Title: Drosophila melanogaster Dmel\CG9344 U6 snRNA-associated Sm-like protein LSm6

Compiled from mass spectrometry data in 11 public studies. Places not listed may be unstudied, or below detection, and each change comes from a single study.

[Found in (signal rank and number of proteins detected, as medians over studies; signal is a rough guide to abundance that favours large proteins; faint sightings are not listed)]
- S2 cells  no. 810 of 1400 (1 study)
- S2 cells (Drosophila melanogaster with Cricket paralysis virus)  no. 810 of 1400 (1 study)
- testis  no. 2200 of 5700 (1 study)
- head  no. 2200 of 5300 (3 studies, 1400 to 3200)
- prepupa  no. 2700 of 6900 (1 study)
- larva  no. 2400 of 5100 (2 studies, 1800 to 3100)

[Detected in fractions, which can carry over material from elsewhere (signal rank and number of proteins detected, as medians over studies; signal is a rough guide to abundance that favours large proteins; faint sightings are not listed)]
- embryo, nucleus  no. 410 of 3600 (1 study)
- L2-4 cells, membranes  no. 740 of 3900 (1 study)
- L2-4 cells, cytoplasm  no. 730 of 3300 (1 study)
- L2-4 cells, soluble nuclear extract  no. 900 of 3800 (1 study)

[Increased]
- Fl(2)d knockdown vs lacZ control knockdown, in Drosophila S2R+ cells: 4.2× (n=4)

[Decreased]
- P. entomophila infection (6 h) vs uninfected, in dissected guts of adult male Drosophila melanogaster: 1.6× (n=5)